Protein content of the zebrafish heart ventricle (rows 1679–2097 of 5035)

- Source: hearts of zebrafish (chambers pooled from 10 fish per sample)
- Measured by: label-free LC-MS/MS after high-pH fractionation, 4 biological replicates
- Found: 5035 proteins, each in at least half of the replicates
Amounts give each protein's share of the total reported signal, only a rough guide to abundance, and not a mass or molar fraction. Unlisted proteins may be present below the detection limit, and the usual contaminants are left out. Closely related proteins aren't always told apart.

- eml1 (echinoderm microtubule associated protein like 1) | 23 ppm
- isca2 (iron-sulfur cluster assembly 2) | 23 ppm
- cetp (cholesteryl ester transfer protein, plasma) | 23 ppm
- ppl (periplakin) | 23 ppm
- cops5 (COP9 signalosome complex subunit 5) | 23 ppm
- ENSDARG00000074997 (myosin phosphatase Rho interacting protein) | 23 ppm
- tbrg4 (transforming growth factor beta regulator 4) | 23 ppm
- rragca (Ras-related GTP binding Ca) | 23 ppm
- zgc:153405 | 23 ppm
- jph2 (junctophilin 2) | 23 ppm
- prkag1 (protein kinase, AMP-activated, gamma 1 non-catalytic subunit) | 23 ppm
- prpf8 (pre-mRNA processing factor 8) | 23 ppm
- pkig (protein kinase (cAMP-dependent, catalytic) inhibitor gamma) | 23 ppm
- cul1a (cullin 1a) | 23 ppm
- psmd4b (proteasome (prosome, macropain) 26S subunit, non-ATPase, 4b) | 23 ppm
- abhd11 (sn-1-specific diacylglycerol lipase ABHD11) | 23 ppm
- mtfr1l (Mitochondrial fission regulator 1-like) | 23 ppm
- ddx6 (DEAD (Asp-Glu-Ala-Asp) box polypeptide 6) | 23 ppm
- aglb (amylo-1, 6-glucosidase, 4-alpha-glucanotransferase b) | 23 ppm
- ndufaf6 (NADH dehydrogenase (ubiquinone) complex I, assembly factor 6) | 23 ppm
- chmp4ba (charged multivesicular body protein 4B) | 23 ppm
- naa50 (N(alpha)-acetyltransferase 50, NatE catalytic subunit) | 23 ppm
- tfg (trk-fused gene) | 23 ppm
- bfb (complement component bfb) | 23 ppm
- camk2g1 (calcium/calmodulin-dependent protein kinase (CaM kinase) II gamma 1) | 23 ppm
- nap1l4b (nucleosome assembly protein 1-like 4b) | 23 ppm
- mrps22 (mitochondrial ribosomal protein S22) | 23 ppm
- strap (serine/threonine kinase receptor associated protein) | 22 ppm
- pacsin2 (protein kinase C and casein kinase substrate in neurons 2) | 22 ppm
- ENSDARG00000091107 (Uncharacterized protein) | 22 ppm
- sf3a1 (splicing factor 3a, subunit 1) | 22 ppm
- lgals9l3 | 22 ppm
- eif2s2 (eukaryotic translation initiation factor 2, subunit 2 beta) | 22 ppm
- igbp1 (immunoglobulin (CD79A) binding protein 1) | 22 ppm
- prosc (proline synthetase co-transcribed homolog (bacterial)) | 22 ppm
- hexb (hexosaminidase B (beta polypeptide)) | 22 ppm
- emilin1b (elastin microfibril interfacer 1b) | 22 ppm
- homer2 (homer homolog 2 (Drosophila)) | 22 ppm
- gpd1l (Glycerol-3-phosphate dehydrogenase 1-like protein) | 22 ppm
- MGST3 (microsomal glutathione S-transferase 3) | 22 ppm
- MTFP1 (mitochondrial fission process 1) | 22 ppm
- stx4 (syntaxin 4) | 22 ppm
- rpl38 (ribosomal protein L38) | 22 ppm
- abcf2a (ATP-binding cassette, sub-family F (GCN20), member 2a) | 22 ppm
- sec22ba (SEC22 vesicle trafficking protein homolog B (S. cerevisiae), a) | 22 ppm
- g6pd (glucose-6-phosphate dehydrogenase) | 22 ppm
- gnpda2 (glucosamine-6-phosphate deaminase 2) | 22 ppm
- snx5 (sorting nexin 5) | 22 ppm
- TIMM21 (translocase of inner mitochondrial membrane 21 homolog (yeast)) | 22 ppm
- gga1 (golgi associated, gamma adaptin ear containing, ARF binding protein 1) | 22 ppm
- naa10 (N(alpha)-acetyltransferase 10, NatA catalytic subunit) | 22 ppm
- trappc8 (trafficking protein particle complex 8) | 22 ppm
- tsta3 (tissue specific transplantation antigen P35B) | 22 ppm
- atox1 (ATX1 antioxidant protein 1 homolog (yeast)) | 22 ppm
- lama5 (laminin, alpha 5) | 22 ppm
- dnajc19 (DnaJ (Hsp40) homolog, subfamily C, member 19) | 22 ppm
- si:ch211-105c13.3 | 22 ppm
- pcl (pyruvate carboxylase a) | 22 ppm
- prdx4 (peroxiredoxin 4) | 22 ppm
- L3HYPDH (Uncharacterized protein) | 22 ppm
- gorasp2 (golgi reassembly stacking protein 2) | 22 ppm
- dub (duboraya) | 22 ppm
- ddx3b | 22 ppm
- prpf39 (PRP39 pre-mRNA processing factor 39 homolog (yeast)) | 22 ppm
- thoc5 (THO complex 5) | 22 ppm
- ENSDARG00000044271 (talin 2) | 21 ppm
- map2k6 (mitogen-activated protein kinase kinase 6) | 21 ppm
- sdhdb (Succinate dehydrogenase [ubiquinone] cytochrome b small subunit B, mitochondrial) | 21 ppm
- atr (ataxia telangiectasia and Rad3 related) | 21 ppm
- abcb4 (ATP-binding cassette, sub-family B (MDR/TAP), member 4) | 21 ppm
- ENSDARG00000092284 | 21 ppm
- tardbp (TAR DNA binding protein) | 21 ppm
- arl9 (ADP-ribosylation factor-like 9) | 21 ppm
- ubl4a (Ubiquitin-like protein 4A) | 21 ppm
- adka (adenosine kinase a) | 21 ppm
- zgc:101598 (far upstream element (FUSE) binding protein 3) | 21 ppm
- snap23.1 (synaptosomal-associated protein, 23kDa) | 21 ppm
- nmnat1-rbp7a (nicotinamide nucleotide adenylyltransferase 1) | 21 ppm
- si:ch1073-174d20.2 | 21 ppm
- ABCC3 (ATP-binding cassette, sub-family C (CFTR/MRP), member 3) | 21 ppm
- znf346 (zinc finger protein 346) | 21 ppm
- celf1 (cugbp, Elav-like family member 1) | 21 ppm
- prpf19 (PRP19/PSO4 homolog (S. cerevisiae)) | 21 ppm
- spata20 (spermatogenesis associated 20) | 21 ppm
- sart3 (squamous cell carcinoma antigen recognised by T cells 3) | 21 ppm
- itpa (Inosine triphosphate pyrophosphatase) | 21 ppm
- aldh5a1 (aldehyde dehydrogenase 5 family, member A1 (succinate-semialdehyde dehydrogenase)) | 21 ppm
- smyd2a (SET and MYND domain containing 2a) | 21 ppm
- zgc:101858 | 21 ppm
- nomo (nodal modulator) | 21 ppm
- scrn2 (Secernin-2) | 21 ppm
- plaa (phospholipase A2-activating protein) | 21 ppm
- hrsp12 (heat-responsive protein 12) | 21 ppm
- csnk1a1 (casein kinase 1, alpha 1) | 21 ppm
- cyfip1 (cytoplasmic FMR1 interacting protein 1) | 21 ppm
- fxr2 (fragile X mental retardation, autosomal homolog 2) | 21 ppm
- iqgap2 (IQ motif containing GTPase activating protein 2) | 21 ppm
- vps4b (vacuolar protein sorting 4b (yeast)) | 21 ppm
- col12a1a (collagen, type XII, alpha 1a) | 21 ppm
- rab18b (RAB18B, member RAS oncogene family) | 21 ppm
- plekha7a (pleckstrin homology domain containing, family A member 7a) | 21 ppm
- agfg1a (ArfGAP with FG repeats 1a) | 21 ppm
- sdhaf3 (ACN9 homolog (S. cerevisiae)) | 21 ppm
- ist1 (increased sodium tolerance 1 homolog (yeast)) | 21 ppm
- gstt2 | 21 ppm
- twf1b (twinfilin, actin-binding protein, homolog 1b) | 21 ppm
- nop58 (NOP58 ribonucleoprotein homolog (yeast)) | 21 ppm
- puf60b (poly-U binding splicing factor b) | 21 ppm
- c7a (complement component 7a) | 21 ppm
- uba2 (ubiquitin-like modifier activating enzyme 2) | 21 ppm
- pora (P450 (cytochrome) oxidoreductase) | 21 ppm
- larsb (leucyl-tRNA synthetase b) | 21 ppm
- c8b (complement component 8, beta polypeptide) | 21 ppm
- slka (STE20-like kinase a) | 21 ppm
- bsg (basigin) | 20 ppm
- ctnnd1 (catenin (cadherin-associated protein), delta 1) | 20 ppm
- gcsha (glycine cleavage system protein H (aminomethyl carrier), a) | 20 ppm
- cbr1l (carbonyl reductase 1-like) | 20 ppm
- ppm1bb (protein phosphatase, Mg2+/Mn2+ dependent, 1Bb) | 20 ppm
- bzw2 (eIF5-mimic protein 1) | 20 ppm
- tsn (translin) | 20 ppm
- rock2b (rho-associated, coiled-coil containing protein kinase 2b) | 20 ppm
- cacna2d1a (calcium channel, voltage-dependent, alpha 2/delta subunit 1a) | 20 ppm
- capn3b (calpain 3b) | 20 ppm
- sf3b1 (splicing factor 3b, subunit 1) | 20 ppm
- nrbp1 (nuclear receptor binding protein 1) | 20 ppm
- ide (insulin-degrading enzyme) | 20 ppm
- hnrnpk (heterogeneous nuclear ribonucleoprotein K) | 20 ppm
- TARS2 (threonyl-tRNA synthetase-like 2) | 20 ppm
- fkbp1b (FK506 binding protein 1b) | 20 ppm
- kpna3 (karyopherin (importin) alpha 3) | 20 ppm
- cnn2 (calponin 2) | 20 ppm
- cul3a (cullin 3a) | 20 ppm
- hnrnpl2 (heterogeneous nuclear ribonucleoprotein L2) | 20 ppm
- FP074872.1 (von Willebrand factor A domain containing 5A) | 20 ppm
- ciapin1 (Anamorsin) | 20 ppm
- nploc4 (nuclear protein localization 4 homolog (S. cerevisiae)) | 20 ppm
- ptpn11a (protein tyrosine phosphatase, non-receptor type 11, a) | 20 ppm
- bcap29 (B-cell receptor-associated protein 29) | 20 ppm
- lman1 (lectin, mannose-binding, 1) | 20 ppm
- plekha6 (pleckstrin homology domain containing, family A member 6) | 20 ppm
- ruvbl2 (RuvB-like 2) | 20 ppm
- ppm1e (protein phosphatase 1E (PP2C domain containing)) | 20 ppm
- acin1a (apoptotic chromatin condensation inducer 1a) | 20 ppm
- ENSDARG00000092768 (methionyl aminopeptidase 2b) | 20 ppm
- trak1 (trafficking protein, kinesin binding 1) | 20 ppm
- mrpl46 (mitochondrial ribosomal protein L46) | 20 ppm
- osgep (tRNA N6-adenosine threonylcarbamoyltransferase) | 20 ppm
- chp1 (calcineurin-like EF hand protein 1) | 20 ppm
- vps45 (vacuolar protein sorting 45 homolog (S. cerevisiae)) | 20 ppm
- csrp1a (cysteine and glycine-rich protein 1a) | 20 ppm
- dnajc11a (DnaJ (Hsp40) homolog, subfamily C, member 11) | 20 ppm
- nup210 (nucleoporin 210) | 20 ppm
- timm8b (translocase of inner mitochondrial membrane 8 homolog B (yeast)) | 20 ppm
- fundc1 (FUN14 domain-containing protein 1) | 20 ppm
- hmbsb (hydroxymethylbilane synthase, b) | 20 ppm
- lhpp (Phospholysine phosphohistidine inorganic pyrophosphate phosphatase) | 20 ppm
- eif4ebp1 (eukaryotic translation initiation factor 4E binding protein 1) | 20 ppm
- atp6v1g1 (ATPase, H+ transporting, V1 subunit G isoform 1) | 20 ppm
- cpt1b (carnitine palmitoyltransferase 1B (muscle)) | 20 ppm
- anp32b (acidic (leucine-rich) nuclear phosphoprotein 32 family, member B) | 20 ppm
- CABZ01067060.1 (threonyl-tRNA synthetase-like 2) | 20 ppm
- asns (asparagine synthetase) | 20 ppm
- ufm1 (ubiquitin-fold modifier 1) | 20 ppm
- si:ch211-200p22.4 | 20 ppm
- ppp6r2a (protein phosphatase 6, regulatory subunit 2a) | 20 ppm
- hars (histidyl-tRNA synthetase) | 20 ppm
- erh (Enhancer of rudimentary homolog) | 20 ppm
- rock1 (Rho-associated, coiled-coil containing protein kinase 1) | 20 ppm
- si:dkey-245p14.7 (F-box protein 10) | 20 ppm
- txndc17 (Thioredoxin domain-containing protein 17) | 20 ppm
- si:dkey-7f3.14 (si:dkey-7f3.14) | 19 ppm
- dync1li1 (dynein, cytoplasmic 1, light intermediate chain 1) | 19 ppm
- si:dkey-65b12.6 (si:dkey-65b12.6) | 19 ppm
- trim25 (tripartite motif-containing 25) | 19 ppm
- grb2b (growth factor receptor-bound protein 2b) | 19 ppm
- rad23b (RAD23 homolog B (S. cerevisiae)) | 19 ppm
- osgepl1 (O-sialoglycoprotein endopeptidase-like 1) | 19 ppm
- dbnlb (drebrin-like b) | 19 ppm
- tma7 (Translation machinery-associated protein 7) | 19 ppm
- ENSDARG00000071253 (Uncharacterized protein) | 19 ppm
- aldob (Fructose-bisphosphate aldolase B) | 19 ppm
- ly75 (lymphocyte antigen 75) | 19 ppm
- tardbpl (TAR DNA binding protein, like) | 19 ppm
- mical3a (microtubule associated monooxygenase, calponin and LIM domain containing 3a) | 19 ppm
- denr (Density-regulated protein) | 19 ppm
- HSCB (HscB mitochondrial iron-sulfur cluster co-chaperone) | 19 ppm
- pycr1 (pyrroline-5-carboxylate reductase 1a) | 19 ppm
- ranbp3b (RAN binding protein 3b) | 19 ppm
- itsn1 (intersectin 1 (SH3 domain protein)) | 19 ppm
- mat2b (methionine adenosyltransferase II, beta) | 19 ppm
- ube2v2 (Ubiquitin-conjugating enzyme E2 variant 2) | 19 ppm
- zgc:63568 | 19 ppm
- mmaa (methylmalonic aciduria (cobalamin deficiency) cblA type) | 19 ppm
- clpxb (caseinolytic peptidase X homolog b) | 19 ppm
- cav3 (caveolin 3) | 19 ppm
- ABHD14B (abhydrolase domain containing 14B) | 19 ppm
- twf2a (twinfilin, actin-binding protein, homolog 2a (Drosophila)) | 19 ppm
- glo1 (glyoxalase 1) | 19 ppm
- xpnpep3 (X-prolyl aminopeptidase (aminopeptidase P) 3, putative) | 19 ppm
- impdh1b (inosine 5-phosphate dehydrogenase 1b) | 19 ppm
- mylka (myosin, light chain kinase a) | 19 ppm
- memo1 (mediator of cell motility 1) | 19 ppm
- pank4 (pantothenate kinase 4) | 19 ppm
- smx5 | 19 ppm
- slc25a46 (Mitochondrial outer membrane protein SLC25A46) | 19 ppm
- sh3bgrl3 (SH3 domain binding glutamic acid-rich protein like 3) | 19 ppm
- mrpl1 (mitochondrial ribosomal protein L1) | 19 ppm
- eif4g1a (eukaryotic translation initiation factor 4 gamma, 1) | 19 ppm
- mrpl15 (mitochondrial ribosomal protein L15) | 18 ppm
- erap1a (endoplasmic reticulum aminopeptidase 1) | 18 ppm
- pfdn2 (prefoldin subunit 2) | 18 ppm
- ENSDARG00000092127 (GTPase activating protein (SH3 domain) binding protein 2) | 18 ppm
- foxk1 (forkhead box K1) | 18 ppm
- ndrg1a (N-myc downstream regulated gene 1a) | 18 ppm
- hnrnpr (heterogeneous nuclear ribonucleoprotein R) | 18 ppm
- manf (mesencephalic astrocyte-derived neurotrophic factor) | 18 ppm
- nup93 (nucleoporin 93) | 18 ppm
- zgc:153921 | 18 ppm
- snrpa1 (small nuclear ribonucleoprotein polypeptide A) | 18 ppm
- tbcb (tubulin folding cofactor B) | 18 ppm
- wu:fb25h12 (oxidation resistance 1a) | 18 ppm
- usp13 (Ubiquitin carboxyl-terminal hydrolase 13) | 18 ppm
- mia3 (melanoma inhibitory activity family, member 3) | 18 ppm
- tpd52l2a (tumor protein D52-like 2a) | 18 ppm
- lin7c (lin-7 homolog C (C. elegans)) | 18 ppm
- hsp70.1 (MCM5 minichromosome maintenance deficient 5 (S. cerevisiae)) | 18 ppm
- zgc:162396 | 18 ppm
- xrn2 (5-3 exoribonuclease 2) | 18 ppm
- bcam (basal cell adhesion molecule (Lutheran blood group)) | 18 ppm
- rdh14b (retinol dehydrogenase 14b (all-trans/9-cis/11-cis)) | 18 ppm
- tmed7 (transmembrane emp24 protein transport domain containing 7) | 18 ppm
- dnaja2l (DnaJ (Hsp40) homolog, subfamily A, member 2, like) | 18 ppm
- msra (methionine sulfoxide reductase A) | 18 ppm
- acss3 (acyl-CoA synthetase short-chain family member 3) | 18 ppm
- ada (adenosine deaminase) | 18 ppm
- stk38a (serine/threonine kinase 38a) | 18 ppm
- ndufaf2 (NADH dehydrogenase (ubiquinone) 1 alpha subcomplex, assembly factor 2) | 18 ppm
- eif3ja (eukaryotic translation initiation factor 3, subunit Ja) | 18 ppm
- zak (sterile alpha motif and leucine zipper containing kinase AZK) | 18 ppm
- cth (cystathionase (cystathionine gamma-lyase)) | 18 ppm
- sirt2 (sirtuin 2 (silent mating type information regulation 2, homolog) 2 (S. cerevisiae)) | 18 ppm
- tpm2 (tropomyosin 2 (beta)) | 18 ppm
- slc2a1a (solute carrier family 2 (facilitated glucose transporter), member 1a) | 18 ppm
- fmr1 (fragile X mental retardation 1) | 18 ppm
- sec24c (SEC24 family, member C (S. cerevisiae)) | 18 ppm
- spag7 (sperm associated antigen 7) | 18 ppm
- zgc:112515 (tubulin, beta 6 class V) | 18 ppm
- podxl (podocalyxin-like) | 18 ppm
- cfd (complement factor D (adipsin)) | 18 ppm
- necap2 (NECAP endocytosis associated 2) | 18 ppm
- mrpl17 (mitochondrial ribosomal protein L17) | 18 ppm
- srp54 (signal recognition particle 54) | 18 ppm
- letm2 (leucine zipper-EF-hand containing transmembrane protein 2) | 18 ppm
- opa3 (Optic atrophy 3 protein homolog) | 18 ppm
- rbmx (RNA binding motif protein, X-linked) | 17 ppm
- ncln (BOS complex subunit ncln) | 17 ppm
- HTRA2 (HtrA serine peptidase 2) | 17 ppm
- ddah2 (dimethylarginine dimethylaminohydrolase 2) | 17 ppm
- spega (SPEG complex locus) | 17 ppm
- LOC571089 (translocated promoter region a (to activated MET oncogene)) | 17 ppm
- ablim2 (actin binding LIM protein family, member 2) | 17 ppm
- adck5 (aarF domain containing kinase 5) | 17 ppm
- impa2 (inositol(myo)-1(or 4)-monophosphatase 2) | 17 ppm
- emilin1a (EMILIN-1-A) | 17 ppm
- uba3 (NEDD8-activating enzyme E1 catalytic subunit) | 17 ppm
- dhrs13a.3 (dehydrogenase/reductase (SDR family) member 13a, duplicate 3) | 17 ppm
- pgrmc2 (progesterone receptor membrane component 2) | 17 ppm
- hspb6 (heat shock protein, alpha-crystallin-related, b6) | 17 ppm
- stam2 (signal transducing adaptor molecule (SH3 domain and ITAM motif) 2) | 17 ppm
- ptpn23b (protein tyrosine phosphatase, non-receptor type 23, b) | 17 ppm
- bag1 (BCL2-associated athanogene 1) | 17 ppm
- EPB41L2 (erythrocyte membrane protein band 4.1-like 2) | 17 ppm
- dpp9 (dipeptidyl-peptidase 9) | 17 ppm
- nt5c2l1 (5-nucleotidase, cytosolic II, like 1) | 17 ppm
- zgc:123194 | 17 ppm
- mrpl3 (mitochondrial ribosomal protein L3) | 17 ppm
- smtnl (smoothelin, like) | 17 ppm
- magoh (Protein mago nashi homolog) | 17 ppm
- stat5a (signal transducer and activator of transcription 5.1) | 17 ppm
- rgn (regucalcin) | 17 ppm
- pdlim7 (PDZ and LIM domain 7) | 17 ppm
- tbk1 (TANK-binding kinase 1) | 17 ppm
- hddc3 (HD domain containing 3) | 17 ppm
- tom1l2 (target of myb1-like 2 (chicken)) | 17 ppm
- mfn2 (mitofusin 2) | 17 ppm
- si:dkey-238c7.16 (si:dkey-238c7.16) | 17 ppm
- nmt1a (N-myristoyltransferase 1a) | 17 ppm
- srp68 (signal recognition particle 68) | 17 ppm
- prodha (proline dehydrogenase (oxidase) 1a) | 17 ppm
- cdc42bpa (CDC42 binding protein kinase alpha (DMPK-like)) | 17 ppm
- emc1 (ER membrane protein complex subunit 1) | 17 ppm
- fkbp8 (FK506 binding protein 8) | 17 ppm
- mecp2 (methyl CpG binding protein 2) | 17 ppm
- CUTA (cutA divalent cation tolerance homolog (E. coli)) | 17 ppm
- mov10b.1 (Putative helicase mov-10-B.1) | 17 ppm
- dmd (dystrophin) | 17 ppm
- higd1a (hypoxia induced gene 1) | 17 ppm
- tia1l (cytotoxic granule-associated RNA binding protein 1, like) | 17 ppm
- yrk (Yes-related kinase) | 17 ppm
- lars2 (leucyl-tRNA synthetase 2, mitochondrial) | 17 ppm
- ctsla (cathepsin La) | 17 ppm
- plekha7b (pleckstrin homology domain containing, family A member 7b) | 17 ppm
- qsox1 (quiescin Q6 sulfhydryl oxidase 1) | 17 ppm
- dynlrb1 (dynein, light chain, roadblock-type 1) | 17 ppm
- wdr37 (WD repeat domain 37) | 17 ppm
- nrd1a (nardilysin (N-arginine dibasic convertase)) | 17 ppm
- AL935293.1 (Uncharacterized protein) | 17 ppm
- mrps9 (mitochondrial ribosomal protein S9) | 17 ppm
- dhx15 (DEAH (Asp-Glu-Ala-His) box polypeptide 15) | 16 ppm
- lrsam1 (leucine rich repeat and sterile alpha motif containing 1) | 16 ppm
- ubap2l (ubiquitin associated protein 2-like) | 16 ppm
- zgc:110655 (pyrroline-5-carboxylate reductase 1b) | 16 ppm
- f13a1a.1 (coagulation factor XIII, A1 polypeptide a, tandem duplicate 1) | 16 ppm
- mrpl40 (mitochondrial ribosomal protein L40) | 16 ppm
- paip2b (poly(A) binding protein interacting protein 2B) | 16 ppm
- rhot2 (Mitochondrial Rho GTPase 2) | 16 ppm
- rps15 (ribosomal protein S15) | 16 ppm
- serpina7 (serpin peptidase inhibitor, clade A (alpha-1 antiproteinase, antitrypsin), member 7) | 16 ppm
- eif6 (Eukaryotic translation initiation factor 6) | 16 ppm
- lrrc10 (leucine rich repeat containing 10) | 16 ppm
- arpc5a (actin related protein 2/3 complex, subunit 5A) | 16 ppm
- sh3bgrl (SH3 domain binding glutamate-rich protein like) | 16 ppm
- tmem65 (Transmembrane protein 65) | 16 ppm
- mapk14b (mitogen-activated protein kinase 14b) | 16 ppm
- hug | 16 ppm
- ctsba (cathepsin B, a) | 16 ppm
- ehhadh (Peroxisomal bifunctional enzyme) | 16 ppm
- mrrf (mitochondrial ribosome recycling factor) | 16 ppm
- mtif3 (mitochondrial translational initiation factor 3) | 16 ppm
- atp6v1e1a | 16 ppm
- pitpnbl (phosphatidylinositol transfer protein, beta, like) | 16 ppm
- drg2 (developmentally regulated GTP binding protein 2) | 16 ppm
- lpp (LIM domain containing preferred translocation partner in lipoma) | 16 ppm
- EARS2 (Uncharacterized protein) | 16 ppm
- nop56 (NOP56 ribonucleoprotein homolog) | 16 ppm
- ponzr1 (plac8 onzin related protein 1) | 16 ppm
- sgpl1 (sphingosine-1-phosphate lyase 1) | 16 ppm
- ugp2b (UDP-glucose pyrophosphorylase 2b) | 16 ppm
- abat (4-aminobutyrate aminotransferase) | 16 ppm
- surf1 (surfeit 1) | 16 ppm
- si:dkey-228a15.1 (si:dkey-228a15.1) | 16 ppm
- PRKAB2 (protein kinase, AMP-activated, beta 2 non-catalytic subunit) | 16 ppm
- coa6 (cytochrome c oxidase assembly factor 6 homolog (S. cerevisiae)) | 16 ppm
- gfm2 (Ribosome-releasing factor 2, mitochondrial) | 16 ppm
- hsd17b12b (Very-long-chain 3-oxoacyl-CoA reductase-B) | 16 ppm
- CABZ01073795.1 (Uncharacterized protein) | 16 ppm
- agps (alkylglycerone phosphate synthase) | 16 ppm
- hectd1 (HECT domain containing 1) | 16 ppm
- hibadha (3-hydroxyisobutyrate dehydrogenase a) | 16 ppm
- tha1 (threonine aldolase 1) | 16 ppm
- vps13c (Uncharacterized protein) | 16 ppm
- flnbl (filamin B, like) | 16 ppm
- zgc:103601 | 16 ppm
- rps6ka3a (ribosomal protein S6 kinase, polypeptide 3a) | 16 ppm
- pdcd10a (Programmed cell death protein 10-A) | 16 ppm
- sms (spermine synthase) | 16 ppm
- purb (purine-rich element binding protein Bb) | 16 ppm
- tgm2b (transglutaminase 2b) | 16 ppm
- uba7 (ubiquitin-like modifier activating enzyme 7) | 16 ppm
- pds5b (PDS5, regulator of cohesion maintenance, homolog B (S. cerevisiae)) | 16 ppm
- exoc2 (exocyst complex component 2) | 16 ppm
- copz1 (coatomer protein complex, subunit zeta 1) | 16 ppm
- eif4ba (eukaryotic translation initiation factor 4Ba) | 15 ppm
- vta1 (Vps20-associated 1 homolog (S. cerevisiae)) | 15 ppm
- slc3a2b (solute carrier family 3, member 2b) | 15 ppm
- snx9b (sorting nexin 9b) | 15 ppm
- kif5ba (kinesin family member 5B, a) | 15 ppm
- zgc:162509 | 15 ppm
- cd81a (CD81 antigen) | 15 ppm
- SNX2 (sorting nexin 2) | 15 ppm
- myl9a (myosin, light chain 9a, regulatory) | 15 ppm
- nucb1 (nucleobindin 1) | 15 ppm
- flad1 (FAD synthase) | 15 ppm
- taf15 (TAF15 RNA polymerase II, TATA box binding protein (TBP)-associated factor) | 15 ppm
- psmf1 (proteasome (prosome, macropain) inhibitor subunit 1) | 15 ppm
- arrb2b (arrestin, beta 2b) | 15 ppm
- ehd1a (EH-domain containing 1a) | 15 ppm
- lrrc57 (leucine rich repeat containing 57) | 15 ppm
- atl3 (atlastin 3) | 15 ppm
- blmh (bleomycin hydrolase) | 15 ppm
- c8a (complement component 8, alpha polypeptide) | 15 ppm
- abcb6a (ATP-binding cassette, sub-family B (MDR/TAP), member 6a) | 15 ppm
- higd2a (HIG1 hypoxia inducible domain family, member 2A) | 15 ppm
- clint1a (clathrin interactor 1a) | 15 ppm
- zgc:173729 | 15 ppm
- cd2ap (CD2-associated protein) | 15 ppm
- pdap1b (pdgfa associated protein 1b) | 15 ppm
- znf839 (zinc finger protein 839) | 15 ppm
- mrpl27 (mitochondrial ribosomal protein L27) | 15 ppm
- WARS (tryptophanyl-tRNA synthetase) | 15 ppm
- ipo7 (importin 7) | 15 ppm
- gripap1 (GRIP1 associated protein 1) | 15 ppm
- spcs3 (signal peptidase complex subunit 3 homolog (S. cerevisiae)) | 15 ppm
- ppp3r1b (protein phosphatase 3 (formerly 2B), regulatory s1ubunit B, alpha isoform, b) | 15 ppm
- nt5c1aa (5-nucleotidase, cytosolic IA) | 15 ppm
- ttc38 (tetratricopeptide repeat domain 38) | 15 ppm
- f10 (coagulation factor X) | 15 ppm
- ACTC1 (actin, alpha, cardiac muscle 1) | 15 ppm
- ppp2r2ab (protein phosphatase 2, regulatory subunit B, alpha b) | 15 ppm
- aarsd1 (alanyl-tRNA synthetase domain containing 1) | 15 ppm
- zgc:153993 | 15 ppm
- ENSDARG00000071488 (Uncharacterized protein) | 15 ppm
- prkacaa (protein kinase, cAMP-dependent, catalytic, alpha, genome duplicate a) | 15 ppm
- aldh3a2b (aldehyde dehydrogenase 3 family, member A2b) | 15 ppm
- ACSF3 (Uncharacterized protein) | 15 ppm
- prpsap2 (phosphoribosyl pyrophosphate synthetase-associated protein 2) | 15 ppm
- cntf (ciliary neurotrophic factor) | 15 ppm
- ubap2b (ubiquitin associated protein 2) | 15 ppm
- chtopa (chromatin target of PRMT1a) | 15 ppm
- ilf3a (interleukin enhancer binding factor 3a) | 15 ppm
- serping1 (serpin peptidase inhibitor, clade G (C1 inhibitor), member 1) | 15 ppm
- rbm24a (RNA binding motif protein 24a) | 15 ppm
- tcap (titin-cap (telethonin)) | 15 ppm
- hdac1 (histone deacetylase 1) | 15 ppm
- cpsf6 (cleavage and polyadenylation specific factor 6) | 15 ppm
- srp72 (signal recognition particle 72) | 15 ppm
- zgc:100918 (RAB7A, member RAS oncogene family) | 15 ppm
- cstf2 (cleavage stimulation factor, 3 pre-RNA, subunit 2) | 15 ppm